== Homo sapiens USP12, Ubiquitin carboxyl-terminal hydrolase 12 [O75317] ==

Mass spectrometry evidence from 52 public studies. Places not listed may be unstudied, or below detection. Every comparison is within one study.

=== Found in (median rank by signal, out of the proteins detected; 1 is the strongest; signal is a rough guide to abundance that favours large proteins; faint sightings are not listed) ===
- substantia nigra [no. 2000 of 5000 (2 studies, 860 to 3100)]
- pancreatic islets [no. 2600 of 6900 (1 study)]
- blood platelets [no. 2100 of 4100 (1 study)]
- KM12 cells [no. 2700 of 6700 (1 study)]
- iPSC-derived neurons [no. 2900 of 7600 (2 studies, 2500 to 3200)]
- MDA-MB-468 cells [no. 3600 of 11000 (1 study)]
- mature monocyte-derived dendritic cells (Homo sapiens with human herpesvirus 1) [no. 2200 of 3800 (1 study)]
- exocrine pancreas [no. 3200 of 6700 (1 study)]
- white matter [no. 2500 of 3600 (1 study)]
- articular chondrocytes [no. 3700 of 7200 (1 study)]
- OV231 cells [no. 3900 of 7200 (1 study)]
- OV81.2 cells [no. 4100 of 7200 (1 study)]
- MCF7 cells [no. 4600 of 8900 (1 study)]
- prefrontal cortex [no. 4600 of 8500 (1 study)]
- MCF10A cells [no. 4000 of 6300 (1 study)]
- A375R cells [no. 3800 of 5600 (1 study)]
- HEK293 cells [no. 4700 of 8100 (1 study)]
- Huh7 cells [no. 4200 of 6200 (1 study)]
- fibroblasts [no. 4600 of 7600 (1 study)]
- MEG-01 cells [no. 4700 of 7400 (1 study)]
- microglia [no. 4800 of 7200 (1 study)]
- OVCAR-3 cells [no. 4900 of 7300 (1 study)]
- HT-29 cells [no. 5100 of 7500 (1 study)]
- PC-3 cells [no. 6000 of 9000 (1 study)]
- SW480 cells [no. 5800 of 8500 (1 study)]
- Merkel cell carcinoma xenograft tumor (Homo sapiens with Mus musculus) [no. 6900 of 11000 (1 study)]
- LS180 cells [no. 7100 of 11000 (1 study)]

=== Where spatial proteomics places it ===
- Golgi apparatus, including endosome and lysosome (UniProt gives nucleus and cytoplasm) [HCC827 cells, MCF7 cells, NCI-H322 cells]
- plasma membrane [HEK293 cells, SGBS preadipocytes]

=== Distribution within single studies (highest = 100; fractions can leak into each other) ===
- BT-549 cells 100, SK-BR-3 cells 80, LCC2 cells 75, HCC1187 cells 74, down to HCC1569 cells 52
- BT-549 cells 100, MDA-MB-453 cells 87, HCC1599 cells 77, MDA-MB-231 cells 70, down to HCC1937 cells 52
- SEM cells 100, COG-LL-355h cells 90, TALL-104 cells 86, COG-LL-356h cells 71, down to RPMI-8402 cells 32

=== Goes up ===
- CR-1-31-B (10 nM, 36 h) vs DMSO — human A375 melanoma cells — 1.8-fold (n=4)
- 5 µM FRB44 vs untreated — patient-derived GNS166 glioma stem cells cultured as adherent neural stem cell cultures — 1.7-fold (n=4)
- YRDC knockdown vs control knockdown, both in high threonine medium — human GSC456 glioblastoma stem cells — 1.3-fold (n=4)
- day 6 vs day 0 of neuronal differentiation — H9 human embryonic stem cells differentiating into induced neurons by NGN2 induction — 1.5-fold (n=2)
- day 8 vs day 0 of neuronal differentiation — H9 human embryonic stem cells differentiating into induced neurons by NGN2 induction — 1.6-fold (n=2)
- day 10 vs day 0 of neuronal differentiation — H9 human embryonic stem cells differentiating into induced neurons by NGN2 induction — 1.9-fold (n=2)
- day 12 vs day 0 of neuronal differentiation — H9 human embryonic stem cells differentiating into induced neurons by NGN2 induction — 2-fold (n=2)
- day 7 of neuronal induction vs undifferentiated iPSCs — human iPSC-derived cells carrying doxycycline-inducible NGN2, cultured feeder-free — 2.4-fold (n=3)
- day 14 of neuronal induction vs undifferentiated iPSCs — human iPSC-derived cells carrying doxycycline-inducible NGN2, cultured feeder-free — 3.4-fold (n=3)
- day 60 vs day 5 of maturation, cTnC D65A mutant — human iPSC-derived cardiomyocytes — 4.1-fold (n=3)
- day 17 of differentiation vs day 0 — human induced pluripotent stem cells differentiated into keratinocytes in culture — 2-fold (n=5)
- day 7 of neuronal differentiation vs undifferentiated iPSCs — human KOLF2.1J iPSCs differentiated into neurons in culture — 1.7-fold (n=5)
- day 10 of neuronal differentiation vs undifferentiated iPSCs — human KOLF2.1J iPSCs differentiated into neurons in culture — 1.9-fold (n=5)
- day 14 of neuronal differentiation vs undifferentiated iPSCs — human KOLF2.1J iPSCs differentiated into neurons in culture — 2.4-fold (n=5)
- day 21 of neuronal differentiation vs undifferentiated iPSCs — human KOLF2.1J iPSCs differentiated into neurons in culture — 3.1-fold (n=5)
- day 28 of neuronal differentiation vs undifferentiated iPSCs — human KOLF2.1J iPSCs differentiated into neurons in culture — 3.4-fold (n=5)
- apical-out suspension culture vs Matrigel culture, both in differentiation medium for 6 days — human jejunal enteroids derived from adult stem cells — 2.3-fold (n=4)
- imatinib-resistant ImR vs parental K562, both drug-free — human K562 chronic myeloid leukemia cells and their imatinib-resistant derivative ImR — 1.4-fold (n=4)
- stimulation (anti-CD3/CD28, IL-12, IL-18, 18 h) vs IL-2 only — IL-2 expanded human MAIT cells isolated from blood and cultured — 1.5-fold (n=4)
- 500 nM brequinar (7 days) vs DMSO — human PaTu-8902 pancreatic cancer cells — 1.4-fold (n=3)
- 5 uM brequinar (7 days) vs DMSO — human PaTu-8902 pancreatic cancer cells — 1.3-fold (n=3)
- TBXT-inhibiting DARPin D4 vs control DARPin E3_5, both with non-targeting sgRNA — human UM-Chor1 chordoma cells expressing Cas9 — 1.7-fold (n=3)
- aging vs control — human WI-38 fibroblast cells — 1.5-fold

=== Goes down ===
- ATP6V1E1 knockdown vs non-targeting control — lysosomes isolated by Lyso-IP from human K562 CRISPRi cells (total lysosomal extract) — 1.8-fold (n=3)
- rosiglitazone vs DMSO (8 days) — in vitro differentiated human SGBS adipocytes — 1.7-fold (n=3)
- 10 µM TBBPA vs DMSO (8 days) — in vitro differentiated human SGBS adipocytes — 1.7-fold (n=4)

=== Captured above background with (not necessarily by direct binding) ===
- HA-Ub-PA probe pull-down vs no-probe control — anti-HA pull-downs of lysate from human BT549 breast cancer cells — quantified only in HA-Ub-PA probe (n=2)
- HA-Ub-VME probe pull-down vs no-probe control — anti-HA pull-downs of lysate from human BT549 breast cancer cells — quantified only in HA-Ub-VME probe (n=2)
- 3xFLAG-AMBRA1 pull-down vs 3xFLAG alone, both with pevonedistat — anti-FLAG pull-downs from human CHLA-266 atypical teratoid rhabdoid tumor cells — 2.1-fold (n=5)
- TurboID-TMEM120A vs TurboID-NES — streptavidin pull-downs from ER membrane fractions of human HEK293T cells treated with oleic acid — 7-fold (n=3)
- HA-Ub-PA probe pull-down vs no-probe control — anti-HA pull-downs from human SH-SY5Y neuroblastoma cell lysates — quantified only in probe, DMSO (n=2)

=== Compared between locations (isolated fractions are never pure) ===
- nucleus vs cytosol, resting cells — Homo sapiens CD4+ T cells — 1.7-fold higher (n=3)
- MoVes vs small EVs — extracellular vesicles from human MDA-MB-231 breast cancer cells — 1.7-fold higher (n=3)